**TGGT1_261580 (Histone H2A), Toxoplasma gondii**

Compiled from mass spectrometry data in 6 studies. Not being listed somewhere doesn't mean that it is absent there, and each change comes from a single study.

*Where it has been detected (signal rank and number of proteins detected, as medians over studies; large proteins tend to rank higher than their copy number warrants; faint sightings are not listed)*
tachyzoites; no. 300 of 4400 (3 studies, 100 to 1200)
cultured cells; no. 440 of 2600 (1 study)

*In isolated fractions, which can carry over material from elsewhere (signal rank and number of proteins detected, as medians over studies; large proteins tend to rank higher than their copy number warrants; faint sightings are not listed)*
tachyzoites, cytoskeleton; no. 99 of 980 (1 study)

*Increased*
cultured human cells; Toxoplasma gondii infection vs uninfected: quantified only in infected (n=6)